ranbp2.L – Nuclear pore complex protein Nup153, Xenopus laevis

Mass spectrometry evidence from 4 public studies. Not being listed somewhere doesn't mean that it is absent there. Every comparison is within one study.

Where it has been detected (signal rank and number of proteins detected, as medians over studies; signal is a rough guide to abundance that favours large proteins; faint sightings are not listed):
  oocytes	no. 880 of 5100 (1 study)

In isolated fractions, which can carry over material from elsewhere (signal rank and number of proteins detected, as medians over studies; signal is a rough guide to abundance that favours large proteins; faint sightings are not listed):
  egg extract, chromatin	no. 42 of 840 (2 studies, 18 to 67)
  egg extract, sucrose gradient fraction	no. 490 of 2000 (1 study)

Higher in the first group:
  Ran-L43E and PEG 3350 (lamin assembly conditions) vs buffer only [sucrose gradient fraction 10 of interphase egg extract from Xenopus laevis]: 8x (n=3)

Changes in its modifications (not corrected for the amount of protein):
  S2140 phosphorylation (A0A974DNL8): Gwl depletion vs control antibody, at germinal vesicle breakdown [progesterone-matured Xenopus laevis oocytes injected with HA-TRIM21 mRNA]: 4.6x higher (n=5)
  S2565 phosphorylation (A0A974DNL8): Gwl depletion vs control antibody, 4 h after germinal vesicle breakdown [progesterone-matured Xenopus laevis oocytes injected with HA-TRIM21 mRNA]: 7.7x higher (n=5)